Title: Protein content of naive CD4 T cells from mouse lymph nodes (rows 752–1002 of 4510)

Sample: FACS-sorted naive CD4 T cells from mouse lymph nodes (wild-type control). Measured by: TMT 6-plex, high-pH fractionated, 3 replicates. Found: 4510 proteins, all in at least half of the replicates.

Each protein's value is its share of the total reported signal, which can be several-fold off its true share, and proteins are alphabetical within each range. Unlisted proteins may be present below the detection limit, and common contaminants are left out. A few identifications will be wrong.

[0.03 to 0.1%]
gene,name
Ahcyl2,Putative adenosylhomocysteinase 3
Akap13,A-kinase anchor protein 13
Akr7a2,Aflatoxin B1 aldehyde reductase member 2
Anxa2,Annexin A2
Appl1,DCC-interacting protein 13-alpha
Arhgef6,Rho guanine nucleotide exchange factor 6
Bzw2,eIF5-mimic protein 1
Cd4,T-cell surface glycoprotein CD4
Cdc40,Pre-mRNA-processing factor 17
Cntrl,Centriolin
Cpsf6,Cleavage and polyadenylation specificity factor subunit 6
Dcps,m7GpppX diphosphatase
Dlst,"Dihydrolipoyllysine-residue succinyltransferase component of 2-oxoglutarate dehydrogenase complex, mitochondrial"
Dnajc9,DnaJ homolog subfamily C member 9
Drg2,Developmentally-regulated GTP-binding protein 2
Edc4,Enhancer of mRNA-decapping protein 4
Ehd3,EH domain-containing protein 3
Eif3b,Eukaryotic translation initiation factor 3 subunit B
Eif3i,Eukaryotic translation initiation factor 3 subunit I
Eif5,Eukaryotic translation initiation factor 5
Epb41l2,Band 4.1-like protein 2
Etf1,Eukaryotic peptide chain release factor subunit 1
Exosc7,Exosome complex exonuclease RRP42
Farsa,Phenylalanine--tRNA ligase alpha subunit
Fdxr,"NADPH:adrenodoxin oxidoreductase, mitochondrial"
Foxk1,Forkhead box protein K1
Frg1,Protein FRG1
Gpi,Glucose-6-phosphate isomerase
Hdhd5,Haloacid dehalogenase-like hydrolase domain-containing 5
Hectd1,E3 ubiquitin-protein ligase HECTD1
Impdh2,Inosine-5'-monophosphate dehydrogenase 2
Inpp4b,"Type II inositol 3,4-bisphosphate 4-phosphatase"
Jak1,Tyrosine-protein kinase JAK1
Jup,Junction plakoglobin
Kif5b,Kinesin-1 heavy chain
Kifc1,Kinesin-like protein KIFC1
Lrrc8c,Volume-regulated anion channel subunit LRRC8C
Mocs3,Adenylyltransferase and sulfurtransferase MOCS3
Mrto4,mRNA turnover protein 4 homolog
Msh6,DNA mismatch repair protein Msh6
Npm3,Nucleoplasmin-3
Nub1,NEDD8 ultimate buster 1
Nup160,Nuclear pore complex protein Nup160
Nxf1,Nuclear RNA export factor 1
Ogt,UDP-N-acetylglucosamine--peptide N-acetylglucosaminyltransferase 110 kDa subunit
Opa1,"Dynamin-like GTPase OPA1, mitochondrial"
Parp9,Protein mono-ADP-ribosyltransferase PARP9
Pcif1,mRNA (2'-O-methyladenosine-N(6)-)-methyltransferase
Pcyt2,Ethanolamine-phosphate cytidylyltransferase
Pdk1,"[Pyruvate dehydrogenase (acetyl-transferring)] kinase isozyme 1, mitochondrial"
Pold1,DNA polymerase delta catalytic subunit
Ppp1cb,Serine/threonine-protein phosphatase PP1-beta catalytic subunit
Ppp1r18,Phostensin
Ppp2r1b,Serine/threonine-protein phosphatase 2A 65 kDa regulatory subunit A beta isoform
Ppp3cb,Serine/threonine-protein phosphatase 2B catalytic subunit beta isoform
Prdx2,Peroxiredoxin-2
Psmb1,Proteasome subunit beta type-1
Psmb4,Proteasome subunit beta type-4
Pwp1,Periodic tryptophan protein 1 homolog
Rab7a,Ras-related protein Rab-7a
Rbm12,RNA-binding protein 12
Rbm22,Pre-mRNA-splicing factor RBM22
Rbm8a,RNA-binding protein 8A
Rnf20,E3 ubiquitin-protein ligase BRE1A
Rnf31,E3 ubiquitin-protein ligase RNF31
Rps2,Small ribosomal subunit protein uS5
Rrp12,RRP12-like protein
Safb2,Scaffold attachment factor B2
Sf3a1,Splicing factor 3A subunit 1
Sh3bgrl3,SH3 domain-binding glutamic acid-rich-like protein 3
Smarcb1,SWI/SNF-related matrix-associated actin-dependent regulator of chromatin subfamily B member 1
Smarcd2,SWI/SNF-related matrix-associated actin-dependent regulator of chromatin subfamily D member 2
Spcs2,Signal peptidase complex subunit 2
Stat3,Signal transducer and activator of transcription 3
Suox,"Sulfite oxidase, mitochondrial"
Tcf7,Transcription factor 7
Thoc1,THO complex subunit 1
Trap1,"Heat shock protein 75 kDa, mitochondrial"
Vasp,Vasodilator-stimulated phosphoprotein
Wapl,Wings apart-like protein homolog
Wdr37,WD repeat-containing protein 37
Zc3h14,Zinc finger CCCH domain-containing protein 14
Znf593,Zinc finger protein 593
Zpr1,Zinc finger protein ZPR1
Zranb2,Zinc finger Ran-binding domain-containing protein 2

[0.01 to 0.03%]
gene,description
Abcb7,"Iron-sulfur clusters transporter ABCB7, mitochondrial"
Acadl,"Long-chain specific acyl-CoA dehydrogenase, mitochondrial"
Actr1a,Alpha-centractin
Adk,Adenosine kinase
Adss2,Adenylosuccinate synthetase isozyme 2
Ago2,Protein argonaute-2
Ahctf1,Protein ELYS
Ahsa1,Activator of 90 kDa heat shock protein ATPase homolog 1
Alg2,"Alpha-1,3/1,6-mannosyltransferase ALG2"
Amfr,E3 ubiquitin-protein ligase AMFR
Ap1g1,AP-1 complex subunit gamma-1
Arfgef2,Brefeldin A-inhibited guanine nucleotide-exchange protein 2
Arhgap1,Rho GTPase-activating protein 1
Arhgap30,Rho GTPase-activating protein 30
Arl6ip5,PRA1 family protein 3
Arpc2,Actin-related protein 2/3 complex subunit 2
Arpc4,Actin-related protein 2/3 complex subunit 4
Aspscr1,Tether containing UBX domain for GLUT4
Atxn2l,Ataxin-2-like protein
Card11,Caspase recruitment domain-containing protein 11
Casp8,Caspase-8
Ccdc47,PAT complex subunit CCDC47
Ccdc9,Coiled-coil domain-containing protein 9
Cdc73,Parafibromin
Cdk11b,Cyclin-dependent kinase 11B
Cep95,Centrosomal protein of 95 kDa
Cherp,Calcium homeostasis endoplasmic reticulum protein
Chmp1b2,Charged multivesicular body protein 1B2
Ckb,Creatine kinase B-type
Clasp2,CLIP-associating protein 2
Clic1,Chloride intracellular channel protein 1
Copg2,Coatomer subunit gamma-2
Cox4i1,"Cytochrome c oxidase subunit 4 isoform 1, mitochondrial"
Cyld,Ubiquitin carboxyl-terminal hydrolase CYLD
Ddost,Dolichyl-diphosphooligosaccharide--protein glycosyltransferase 48 kDa subunit
Ddx24,ATP-dependent RNA helicase DDX24
Ddx27,Probable ATP-dependent RNA helicase DDX27
Ddx41,Probable ATP-dependent RNA helicase DDX41
Dennd1c,DENN domain-containing protein 1C
Dffb,DNA fragmentation factor subunit beta
Dgka,Diacylglycerol kinase alpha
Dgkz,Diacylglycerol kinase zeta
Dhx30,ATP-dependent RNA helicase DHX30
Dhx36,ATP-dependent DNA/RNA helicase DHX36
Dhx57,Putative ATP-dependent RNA helicase DHX57
Dnajc11,DnaJ homolog subfamily C member 11
Dpf2,Zinc finger protein ubi-d4
Dpm1,Dolichol-phosphate mannosyltransferase subunit 1
Eefsec,Selenocysteine-specific elongation factor
Eif1a/Eif1ax,Eukaryotic translation initiation factor 1A
Eif3f,Eukaryotic translation initiation factor 3 subunit F
Eif3g,Eukaryotic translation initiation factor 3 subunit G
Eif3k,Eukaryotic translation initiation factor 3 subunit K
Eml2,Echinoderm microtubule-associated protein-like 2
Erap1,Endoplasmic reticulum aminopeptidase 1
Fh,"Fumarate hydratase, mitochondrial"
Fkbp8,Peptidyl-prolyl cis-trans isomerase FKBP8
Fnbp1,Formin-binding protein 1
Frmd8,FERM domain-containing protein 8
Fyttd1,UAP56-interacting factor
Gabpb1,GA-binding protein subunit beta-1
Galk2,N-acetylgalactosamine kinase
Glg1,Golgi apparatus protein 1
Gmds,"GDP-mannose 4,6 dehydratase"
Gmppb,Mannose-1-phosphate guanylyltransferase catalytic subunit beta
Gpkow,G-patch domain and KOW motifs-containing protein
Gps1,COP9 signalosome complex subunit 1
H2bu2/H2bc26,H2B.U histone 2
Hdlbp,Vigilin
Hexa,Beta-hexosaminidase subunit alpha
Hspa14,Heat shock 70 kDa protein 14
Idh2,"Isocitrate dehydrogenase [NADP], mitochondrial"
Inpp5b,"Type II inositol 1,4,5-trisphosphate 5-phosphatase"
IntS13,Integrator complex subunit 13
Iqgap2,Ras GTPase-activating-like protein IQGAP2
Irgm1,Immunity-related GTPase family M protein 1
Ivd,"Isovaleryl-CoA dehydrogenase, mitochondrial"
Kansl3,KAT8 regulatory NSL complex subunit 3
Kars1,Lysine--tRNA ligase
Limd2,LIM domain-containing protein 2
Lman2,Vesicular integral-membrane protein VIP36
Luc7l3,Luc7-like protein 3
Madd,MAP kinase-activating death domain protein
Max,Protein max
Med1,Mediator of RNA polymerase II transcription subunit 1
Med12,Mediator of RNA polymerase II transcription subunit 12
Mfap1,Microfibrillar-associated protein 1
Mia2,Melanoma inhibitory activity protein 2
Mmut,"Methylmalonyl-CoA mutase, mitochondrial"
Myg1,MYG1 exonuclease
Naa15,"N-alpha-acetyltransferase 15, NatA auxiliary subunit"
Nat2,Arylamine N-acetyltransferase 2
Ndufv1,"NADH dehydrogenase [ubiquinone] flavoprotein 1, mitochondrial"
Nemp1,Nuclear envelope integral membrane protein 1
Nfatc2,"Nuclear factor of activated T-cells, cytoplasmic 2"
Nme1/Nme2,Nucleoside diphosphate kinase A
Nol10,Nucleolar protein 10
Nop9,Nucleolar protein 9
Npepl1,Probable aminopeptidase NPEPL1
Nucb1,Nucleobindin-1
Nudc,Nuclear migration protein nudC
Nudcd1,NudC domain-containing protein 1
Nvl,Nuclear valosin-containing protein-like
Osgep,tRNA N6-adenosine threonylcarbamoyltransferase
Oxct1,"Succinyl-CoA:3-ketoacid coenzyme A transferase 1, mitochondrial"
Pacs1,Phosphofurin acidic cluster sorting protein 1
Parp1,Poly [ADP-ribose] polymerase 1
Parp14,Protein mono-ADP-ribosyltransferase PARP14
Pde12,"2',5'-phosphodiesterase 12"
Pelp1,"Proline-, glutamic acid- and leucine-rich protein 1"
Pepd,Xaa-Pro dipeptidase
Pgm1,Phosphoglucomutase-1
Phf2,Lysine-specific demethylase PHF2
Phf5a,PHD finger-like domain-containing protein 5A
Pip4k2a,Phosphatidylinositol 5-phosphate 4-kinase type-2 alpha
Pkp1,Plakophilin-1
Plrg1,Pleiotropic regulator 1
Ppp6r1,Serine/threonine-protein phosphatase 6 regulatory subunit 1
Prdx4,Peroxiredoxin-4
Prmt1,Protein arginine N-methyltransferase 1
Psmb9,Proteasome subunit beta type-9
Psmc4,26S proteasome regulatory subunit 6B
Pten,"Phosphatidylinositol 3,4,5-trisphosphate 3-phosphatase and dual-specificity protein phosphatase PTEN"
Ptpn1,Tyrosine-protein phosphatase non-receptor type 1
Puf60,Poly(U)-binding-splicing factor PUF60
Pus1,Pseudouridylate synthase 1 homolog
Rab18,Ras-related protein Rab-18
Rasgrp2,RAS guanyl-releasing protein 2
Rbck1,RanBP-type and C3HC4-type zinc finger-containing protein 1
Rbm26,RNA-binding protein 26
Rpl27a,Large ribosomal subunit protein uL15
Rpl28,Large ribosomal subunit protein eL28
Rpl30,Large ribosomal subunit protein eL30
Rpl36,Large ribosomal subunit protein eL36
Rps10,Small ribosomal subunit protein eS10
Rps11,Small ribosomal subunit protein uS17
Rps26,Small ribosomal subunit protein eS26
Rrbp1,Ribosome-binding protein 1
Sde2,Splicing regulator SDE2
Sec61a1,Protein transport protein Sec61 subunit alpha isoform 1
Senp7,Sentrin-specific protease 7
Sf1,Splicing factor 1
Sf3a2,Splicing factor 3A subunit 2
Sf3a3,Splicing factor 3A subunit 3
Sirt7,NAD-dependent protein deacetylase sirtuin-7
Slk,STE20-like serine/threonine-protein kinase
Smarcc1,SWI/SNF complex subunit SMARCC1
Snx2,Sorting nexin-2
Snx27,Sorting nexin-27
Stat6,Signal transducer and transcription activator 6
Taldo1,Transaldolase
Tbcd,Tubulin-specific chaperone D
Thyn1,Thymocyte nuclear protein 1
Tnks1bp1,182 kDa tankyrase-1-binding protein
Trim21,E3 ubiquitin-protein ligase TRIM21
Ttc38,Tetratricopeptide repeat protein 38
Tubb4b/Tubb4a/Tubb6,Tubulin beta-4B chain
Tut7,Terminal uridylyltransferase 7
Uba6,Ubiquitin-like modifier-activating enzyme 6
Ufl1,E3 UFM1-protein ligase 1
Virma,Protein virilizer homolog
Wdr33,pre-mRNA 3' end processing protein WDR33
Xpnpep1,Xaa-Pro aminopeptidase 1
Yars1,"Tyrosine--tRNA ligase, cytoplasmic"
Ywhaq,14-3-3 protein theta
Zc3h13,Zinc finger CCCH domain-containing protein 13